Danio rerio rtn4a – Reticulon

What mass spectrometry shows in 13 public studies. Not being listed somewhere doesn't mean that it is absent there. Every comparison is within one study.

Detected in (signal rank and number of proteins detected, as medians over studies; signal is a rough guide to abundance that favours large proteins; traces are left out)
larval trunk; rank 360 of 5700 (1 study)
eye; rank 470 of 2700 (1 study)
liver; rank 740 of 5200 (1 study)
heart atrium; rank 400 of 830 (1 study)
endothelial cells; rank 620 of 2000 (1 study)
atrium; rank 1100 of 5300 (1 study)
heart; rank 570 of 1200 (1 study)
PAC2 cells; rank 1400 of 6400 (1 study)
gastrointestinal tract; rank 810 of 1700 (1 study)
ventricle; rank 1400 of 5000 (1 study)
embryo; rank 1100 of 2700 (2 studies, 580 to 1600)

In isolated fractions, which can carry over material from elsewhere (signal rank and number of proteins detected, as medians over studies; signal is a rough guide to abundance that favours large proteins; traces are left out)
skeletal muscle, mitochondria; rank 140 of 1100 (1 study)
lens, nucleus; rank 360 of 1500 (1 study)

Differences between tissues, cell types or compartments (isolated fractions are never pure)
lens of adult wild-type AB zebrafish | lens nucleus vs lens cortex | 1.8× higher (n=3)